# Drosophila melanogaster IntS2, Integrator complex subunit 2

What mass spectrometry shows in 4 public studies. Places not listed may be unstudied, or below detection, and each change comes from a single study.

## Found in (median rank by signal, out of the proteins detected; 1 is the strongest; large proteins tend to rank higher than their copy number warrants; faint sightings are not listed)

• S2R+ cells [no. 2200 of 4200 (1 study)]
• prepupa [no. 3600 of 6900 (1 study)]

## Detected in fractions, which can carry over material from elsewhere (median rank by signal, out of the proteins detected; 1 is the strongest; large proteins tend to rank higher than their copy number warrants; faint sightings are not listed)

• embryo, nucleus [no. 900 of 3600 (1 study)]

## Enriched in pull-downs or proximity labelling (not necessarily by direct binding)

• FLAG-dIntS13 wild-type pull-down vs naive cells pull-down — anti-FLAG pull-downs from nuclear extracts of Drosophila S2 cells — 17× (n=3)